Proteome of radioresistant versus parental human MDA-MB-231 triple-negative breast cancer cells (rows 1–183 of 1470)

Radioresistant cells were derived from the human triple-negative breast cancer line MDA-MB-231 by repeated exposure to ionizing radiation and compared with the parental cells. The study describes the resistant cells as showing enhanced DNA repair, migration and invasion, and senescence-associated secretion of inflammatory cytokines. Whole-cell proteomes of the two lines were compared by label-free mass spectrometry.

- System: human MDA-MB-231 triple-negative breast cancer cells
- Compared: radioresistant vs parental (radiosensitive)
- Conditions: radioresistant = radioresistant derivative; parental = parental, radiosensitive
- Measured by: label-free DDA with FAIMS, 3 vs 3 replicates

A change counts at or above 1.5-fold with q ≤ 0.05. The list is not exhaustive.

Of 5620 proteins compared, 758 were higher and 712 lower in “radioresistant” than in “parental”.

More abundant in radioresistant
- SQOR – Sulfide:quinone oxidoreductase, mitochondrial [Q9Y6N5] — 47x, 3/3 agree
- H1-5 – Histone H1.5 [P16401] — 30x, 3/3 agree
- AHCYL2 – Adenosylhomocysteinase 3 [Q96HN2] — 29x, 3/3 agree
- CLIP2 – CAP-Gly domain-containing linker protein 2 [Q9UDT6] — 22x, 3/3 agree
- PTPRE – Receptor-type tyrosine-protein phosphatase epsilon [P23469] — 19x, 3/3 agree
- SRCAP – Helicase SRCAP [Q6ZRS2] — 18x, 3/3 agree
- AHNAK2 – Protein AHNAK2 [Q8IVF2] — 14x, 3/3 agree
- IFIT2 – Interferon-induced protein with tetratricopeptide repeats 2 [P09913] — 12x, 3/3 agree
- IFIT1 – Antiviral innate immune response effector IFIT1 [P09914] — 11x, 3/3 agree
- IL18 – Interleukin-18 [Q14116] — 11x, 3/3 agree
- SDSL – Serine dehydratase-like [Q96GA7] — 9x, 3/3 agree
- RAB27B – Ras-related protein Rab-27B [O00194] — 9x, 3/3 agree
- SYTL2 – Synaptotagmin-like protein 2 [Q9HCH5] — 8.4x, 3/3 agree
- CD82 – CD82 antigen [P27701] — 8.3x, 3/3 agree
- KRT19 – Keratin, type I cytoskeletal 19 [P08727] — 8.1x, 3/3 agree
- PEX1 – Peroxisomal ATPase PEX1 [O43933] — 6.9x, 3/3 agree
- FERMT3 – Fermitin family homolog 3 [Q86UX7] — 6.8x, 3/3 agree
- SMARCA2 – SWI/SNF-related matrix-associated actin-dependent regulator of chromatin subfamily A member 2 [P51531] — 6.8x, 3/3 agree
- VAMP8 – Vesicle-associated membrane protein 8 [Q9BV40] — 6.1x, 3/3 agree
- WIPF1 – WAS/WASL-interacting protein family member 1 [O43516] — 6.1x, 3/3 agree
- MISP – Mitotic interactor and substrate of PLK1 [Q8IVT2] — 6.1x, 3/3 agree
- IFIT3 – Interferon-induced protein with tetratricopeptide repeats 3 [O14879] — 6.1x, 3/3 agree
- OPTN – Optineurin [Q96CV9] — 5.8x, 3/3 agree
- ANXA4 – Annexin A4 [P09525] — 5.7x, 3/3 agree
- RAPGEF2 – Rap guanine nucleotide exchange factor 2 [Q9Y4G8] — 5.7x, 3/3 agree
- EPHB2 – Ephrin type-B receptor 2 [P29323] — 5.5x, 3/3 agree
- MVP – Major vault protein [Q14764] — 5.5x, 3/3 agree
- GALNT6 – Polypeptide N-acetylgalactosaminyltransferase 6 [Q8NCL4] — 5.5x, 3/3 agree
- GSN – Gelsolin [P06396] — 5.4x, 3/3 agree
- SEPTIN6 – Septin-6 [Q14141] — 5.3x, 3/3 agree
- ERMP1 – Endoplasmic reticulum metallopeptidase 1 [Q7Z2K6] — 5.3x, 3/3 agree
- AGMAT – Guanidino acid hydrolase, mitochondrial [Q9BSE5] — 5.2x, 3/3 agree
- CBR4 – 3-oxoacyl-[acyl-carrier-protein] reductase [Q8N4T8] — 5.1x, 3/3 agree
- NRG1 – Pro-neuregulin-1, membrane-bound isoform [Q02297] — 5.1x, 3/3 agree
- LAPTM5 – Lysosomal-associated transmembrane protein 5 [Q13571] — 5x, 3/3 agree
- BPHL – Serine hydrolase BPHL [Q86WA6] — 5x, 3/3 agree
- HSPB1 – Heat shock protein beta-1 [P04792] — 4.9x, 3/3 agree
- GNG5 – Guanine nucleotide-binding protein G(I)/G(S)/G(O) subunit gamma-5 [P63218] — 4.8x, 3/3 agree
- CTSD – Cathepsin D [P07339] — 4.8x, 3/3 agree
- LCP1 – Plastin-2 [P13796] — 4.7x, 3/3 agree
- CAPG – Macrophage-capping protein [P40121] — 4.7x, 3/3 agree
- YIPF4 – Protein YIPF4 [Q9BSR8] — 4.7x, 3/3 agree
- BAIAP2L1 – BAR/IMD domain-containing adapter protein 2-like 1 [Q9UHR4] — 4.7x, 3/3 agree
- CROT – Peroxisomal carnitine O-octanoyltransferase [Q9UKG9] — 4.6x, 3/3 agree
- PEX6 – Peroxisomal ATPase PEX6 [Q13608] — 4.5x, 3/3 agree
- CPT1A – Carnitine O-palmitoyltransferase 1, liver isoform [P50416] — 4.5x, 3/3 agree
- ITGB4 – Integrin beta-4 [P16144] — 4.4x, 3/3 agree
- HECTD4 – Probable E3 ubiquitin-protein ligase HECTD4 [Q9Y4D8] — 4.4x, 3/3 agree
- KIF13B – Kinesin-like protein KIF13B [Q9NQT8] — 4.4x, 3/3 agree
- CALB2 – Calretinin [P22676] — 4.3x, 3/3 agree
- SYNJ2 – Synaptojanin-2 [O15056] — 4.3x, 3/3 agree
- HMGCL – Hydroxymethylglutaryl-CoA lyase, mitochondrial [P35914] — 4.3x, 3/3 agree
- KIAA1217 – Sickle tail protein homolog [Q5T5P2] — 4.2x, 3/3 agree
- EDIL3 – EGF-like repeat and discoidin I-like domain-containing protein 3 [O43854] — 4.2x, 3/3 agree
- LMCD1 – LIM and cysteine-rich domains protein 1 [Q9NZU5] — 4.2x, 3/3 agree
- S100A6 – Protein S100-A6 [P06703] — 4.2x, 3/3 agree
- SHTN1 – Shootin-1 [A0MZ66] — 4.1x, 3/3 agree
- HPCAL1 – Hippocalcin-like protein 1 [P37235] — 4.1x, 3/3 agree
- ANK1 – Ankyrin-1 [P16157] — 4.1x, 3/3 agree
- FAM120C – Constitutive coactivator of PPAR-gamma-like protein 2 [Q9NX05] — 4x, 3/3 agree
- GCC1 – GRIP and coiled-coil domain-containing protein 1 [Q96CN9] — 4x, 3/3 agree
- AKR1B1 – Aldo-keto reductase family 1 member B1 [P15121] — 4x, 3/3 agree
- AMDHD2 – N-acetylglucosamine-6-phosphate deacetylase [Q9Y303] — 3.9x, 3/3 agree
- MROH1 – Maestro heat-like repeat-containing protein family member 1 [Q8NDA8] — 3.9x, 3/3 agree
- Q6ZSR9 – Uncharacterized protein FLJ45252 — 3.8x, 3/3 agree
- PARP12 – Protein mono-ADP-ribosyltransferase PARP12 [Q9H0J9] — 3.8x, 3/3 agree
- GMPR – GMP reductase 1 [P36959] — 3.8x, 3/3 agree
- AGFG2 – Arf-GAP domain and FG repeat-containing protein 2 [O95081] — 3.8x, 3/3 agree
- ACYP2 – Acylphosphatase-2 [P14621] — 3.8x, 3/3 agree
- PSMB9 – Proteasome subunit beta type-9 [P28065] — 3.8x, 3/3 agree
- P4HA2 – Prolyl 4-hydroxylase subunit alpha-2 [O15460] — 3.7x, 3/3 agree
- HS1BP3 – HCLS1-binding protein 3 [Q53T59] — 3.7x, 3/3 agree
- CRYBG1 – Beta/gamma crystallin domain-containing protein 1 [Q9Y4K1] — 3.7x, 3/3 agree
- MBP – Myelin basic protein [P02686] — 3.7x, 3/3 agree

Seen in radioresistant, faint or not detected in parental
- MAPRE3 – Microtubule-associated protein RP/EB family member 3 [Q9UPY8] — 3/3 replicates
- TK2 – Thymidine kinase 2, mitochondrial [O00142] — 3/3 replicates
- MYL11 – Myosin regulatory light chain 11 [Q96A32] — 3/3 replicates
- AGR2 – Anterior gradient protein 2 homolog [O95994] — 3/3 replicates
- AFAP1L2 – Actin filament-associated protein 1-like 2 [Q8N4X5] — 3/3 replicates
- ATL1 – Atlastin-1 [Q8WXF7] — 3/3 replicates
- OXSM – 3-oxoacyl-[acyl-carrier-protein] synthase, mitochondrial [Q9NWU1] — 3/3 replicates
- TRIM47 – E3 ubiquitin-protein ligase TRIM47 [Q96LD4] — 3/3 replicates
- LTBP1 – Latent-transforming growth factor beta-binding protein 1 [Q14766] — 3/3 replicates
- NFAT5 – Nuclear factor of activated T-cells 5 [O94916] — 3/3 replicates
- REPS2 – RalBP1-associated Eps domain-containing protein 2 [Q8NFH8] — 3/3 replicates
- RCSD1 – CapZ-interacting protein [Q6JBY9] — 3/3 replicates
- ASAH1 – Acid ceramidase [Q13510] — 3/3 replicates
- DOCK2 – Dedicator of cytokinesis protein 2 [Q92608] — 3/3 replicates
- AKR1B10 – Aldo-keto reductase family 1 member B10 [O60218] — 3/3 replicates

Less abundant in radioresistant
- C1orf174 – UPF0688 protein C1orf174 [Q8IYL3] — 86x, 2/2 agree
- MAGEB2 – Melanoma-associated antigen B2 [O15479] — 28x, 3/3 agree
- TAGLN – Transgelin [Q01995] — 27x, 3/3 agree
- LIMCH1 – LIM and calponin homology domains-containing protein 1 [Q9UPQ0] — 16x, 3/3 agree
- SGSH – N-sulphoglucosamine sulphohydrolase [P51688] — 14x, 3/3 agree
- PHGDH – D-3-phosphoglycerate dehydrogenase [O43175] — 12x, 3/3 agree
- PHRF1 – PHD and RING finger domain-containing protein 1 [Q9P1Y6] — 12x, 3/3 agree
- CASP4 – Caspase-4 [P49662] — 11x, 3/3 agree
- PTK7 – Inactive tyrosine-protein kinase 7 [Q13308] — 11x, 3/3 agree
- MAOA – Amine oxidase [flavin-containing] A [P21397] — 10x, 3/3 agree
- ACSS1 – Acetyl-coenzyme A synthetase 2-like, mitochondrial [Q9NUB1] — 9.6x, 2/2 agree
- EXTL2 – Exostosin-like 2 [Q9UBQ6] — 9.3x, 3/3 agree
- RPF2 – Ribosome production factor 2 homolog [Q9H7B2] — 9.2x, 3/3 agree
- CMTM7 – CKLF-like MARVEL transmembrane domain-containing protein 7 [Q96FZ5] — 8.8x, 3/3 agree
- CENPE – Centromere-associated protein E [Q02224] — 8.4x, 3/3 agree
- NOC3L – Nucleolar complex protein 3 homolog [Q8WTT2] — 7.2x, 3/3 agree
- ZCCHC3 – Zinc finger CCHC domain-containing protein 3 [Q9NUD5] — 7.1x, 3/3 agree
- FST – Follistatin [P19883] — 6.8x, 3/3 agree
- RAI1 – Retinoic acid-induced protein 1 [Q7Z5J4] — 6.5x, 3/3 agree
- RBFOX2 – RNA binding protein fox-1 homolog 2 [O43251] — 6.5x, 3/3 agree
- ARF3 – ADP-ribosylation factor 3 [P61204] — 6.4x, 2/2 agree
- SEC11C – Signal peptidase complex catalytic subunit SEC11C [Q9BY50] — 6.4x, 3/3 agree
- TCF20 – Transcription factor 20 [Q9UGU0] — 6.3x, 3/3 agree
- ARG2 – Arginase-2, mitochondrial [P78540] — 6.1x, 3/3 agree
- TMEM164 – Transmembrane protein 164 [Q5U3C3] — 6.1x, 3/3 agree
- PSTPIP2 – Proline-serine-threonine phosphatase-interacting protein 2 [Q9H939] — 6x, 2/2 agree
- CENPV – Centromere protein V [Q7Z7K6] — 5.8x, 3/3 agree
- GORAB – RAB6-interacting golgin [Q5T7V8] — 5.8x, 3/3 agree
- PLXNA2 – Plexin-A2 [O75051] — 5.7x, 2/2 agree
- RHPN2 – Rhophilin-2 [Q8IUC4] — 5.7x, 2/2 agree
- STOM – Stomatin [P27105] — 5.6x, 3/3 agree
- TMPPE – Transmembrane protein with metallophosphoesterase domain [Q6ZT21] — 5.5x, 3/3 agree
- SYNE1 – Nesprin-1 [Q8NF91] — 5.4x, 2/2 agree
- SERPINB9 – Serpin B9 [P50453] — 5.3x, 3/3 agree
- CSRP2 – Cysteine and glycine-rich protein 2 [Q16527] — 5.2x, 3/3 agree
- SPATS2 – Spermatogenesis-associated serine-rich protein 2 [Q86XZ4] — 5.2x, 2/2 agree
- SETD1A – Histone-lysine N-methyltransferase SETD1A [O15047] — 5.2x, 3/3 agree
- DCAF13 – DDB1- and CUL4-associated factor 13 [Q9NV06] — 5.1x, 3/3 agree
- LY6K – Lymphocyte antigen 6K [Q17RY6] — 5x, 2/2 agree
- CHCHD6 – MICOS complex subunit MIC25 [Q9BRQ6] — 5x, 3/3 agree
- IRF2 – Interferon regulatory factor 2 [P14316] — 5x, 3/3 agree
- GPT2 – Alanine aminotransferase 2 [Q8TD30] — 4.9x, 3/3 agree
- SUDS3 – Sin3 histone deacetylase corepressor complex component SDS3 [Q9H7L9] — 4.8x, 3/3 agree
- DNLZ – DNL-type zinc finger protein [Q5SXM8] — 4.8x, 3/3 agree
- HEATR1 – HEAT repeat-containing protein 1 [Q9H583] — 4.7x, 3/3 agree
- CADM4 – Cell adhesion molecule 4 [Q8NFZ8] — 4.6x, 3/3 agree
- ZNF281 – Zinc finger protein 281 [Q9Y2X9] — 4.6x, 3/3 agree
- THBS1 – Thrombospondin-1 [P07996] — 4.5x, 3/3 agree
- SYNJ2BP – Synaptojanin-2-binding protein [P57105] — 4.5x, 3/3 agree
- DCP2 – m7GpppN-mRNA hydrolase [Q8IU60] — 4.4x, 3/3 agree
- TTC33 – Tetratricopeptide repeat protein 33 [Q6PID6] — 4.4x, 2/2 agree
- RASA3 – Ras GTPase-activating protein 3 [Q14644] — 4.3x, 3/3 agree
- RPL22L1 – Ribosomal protein eL22-like [Q6P5R6] — 4.2x, 3/3 agree
- POGK – Pogo transposable element with KRAB domain [Q9P215] — 4.2x, 3/3 agree
- CPS1 – Carbamoyl-phosphate synthase [ammonia], mitochondrial [P31327] — 4.2x, 3/3 agree
- SLIT2 – Slit homolog 2 protein [O94813] — 4.2x, 3/3 agree
- MCL1 – Induced myeloid leukemia cell differentiation protein Mcl-1 [Q07820] — 4.1x, 3/3 agree
- RAP1GDS1 – Rap1 GTPase-GDP dissociation stimulator 1 [P52306] — 4.1x, 3/3 agree
- ZNF507 – Zinc finger protein 507 [Q8TCN5] — 4.1x, 3/3 agree
- SNX18 – Sorting nexin-18 [Q96RF0] — 4x, 3/3 agree
- RNF138 – E3 ubiquitin-protein ligase RNF138 [Q8WVD3] — 4x, 3/3 agree
- EIF4ENIF1 – Eukaryotic translation initiation factor 4E transporter [Q9NRA8] — 4x, 3/3 agree
- ZNF22 – Zinc finger protein 22 [P17026] — 3.9x, 3/3 agree
- CTH – Cystathionine gamma-lyase [P32929] — 3.9x, 3/3 agree
- PANK4 – 4'-phosphopantetheine phosphatase [Q9NVE7] — 3.9x, 3/3 agree
- FHL1 – Four and a half LIM domains protein 1 [Q13642] — 3.9x, 3/3 agree
- FAM118B – Protein FAM118B [Q9BPY3] — 3.8x, 3/3 agree
- PDLIM5 – PDZ and LIM domain protein 5 [Q96HC4] — 3.8x, 3/3 agree
- CDAN1 – Codanin-1 [Q8IWY9] — 3.8x, 2/2 agree
- SRXN1 – Sulfiredoxin-1 [Q9BYN0] — 3.8x, 3/3 agree
- EEF1AKMT4-ECE2 – EEF1AKMT4-ECE2 readthrough transcript protein [P0DPD8] — 3.8x, 3/3 agree
- SURF2 – Surfeit locus protein 2 [Q15527] — 3.8x, 3/3 agree
- EHMT1 – Histone-lysine N-methyltransferase EHMT1 [Q9H9B1] — 3.7x, 3/3 agree
- ZNF644 – Zinc finger protein 644 [Q9H582] — 3.7x, 3/3 agree
- PCGF6 – Polycomb group RING finger protein 6 [Q9BYE7] — 3.7x, 3/3 agree

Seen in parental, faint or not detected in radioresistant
- TNS1 – Tensin-1 [Q9HBL0] — 3/3 replicates
- KISS1 – Metastasis-suppressor KiSS-1 [Q15726] — 3/3 replicates
- GATB – Glutamyl-tRNA(Gln) amidotransferase subunit B, mitochondrial [O75879] — 3/3 replicates
- NOP53 – Ribosome biogenesis protein NOP53 [Q9NZM5] — 3/3 replicates
- STK32C – Serine/threonine-protein kinase 32C [Q86UX6] — 3/3 replicates
- THOC5 – THO complex subunit 5 [Q13769] — 3/3 replicates
- SH3BP5L – SH3 domain-binding protein 5-like [Q7L8J4] — 3/3 replicates
- ADM – Pro-adrenomedullin [P35318] — 3/3 replicates
- SAPCD2 – Suppressor APC domain-containing protein 2 [Q86UD0] — 3/3 replicates
- CEP76 – Centrosomal protein of 76 kDa [Q8TAP6] — 3/3 replicates
- BCAS2 – Pre-mRNA-splicing factor SPF27 [O75934] — 3/3 replicates
- LIMD2 – LIM domain-containing protein 2 [Q9BT23] — 3/3 replicates
- ANTXR1 – Anthrax toxin receptor 1 [Q9H6X2] — 3/3 replicates
- OIP5 – Protein Mis18-beta [O43482] — 3/3 replicates
- TNRC6C – Trinucleotide repeat-containing gene 6C protein [Q9HCJ0] — 3/3 replicates
- CRTC2 – CREB-regulated transcription coactivator 2 [Q53ET0] — 3/3 replicates
- IFT56 – Intraflagellar transport protein 56 [A0AVF1] — 3/3 replicates
- BEND3 – BEN domain-containing protein 3 [Q5T5X7] — 3/3 replicates
- TRPC4AP – Short transient receptor potential channel 4-associated protein [Q8TEL6] — 3/3 replicates

Interferon-induced proteins IFIT1, IFIT2 and IFIT3 and interleukin-18 are higher in the resistant cells, along with proteins of vesicle trafficking and secretion such as RAB27B, SYTL2, VAMP8 and the tetraspanin CD82. Transgelin and the serine-synthesis enzyme PHGDH are among the most reduced, and the metastasis suppressor KISS1 was detected only in parental cells. Because the resistant cells are a separately selected line, some differences may reflect drift during derivation rather than radioresistance itself.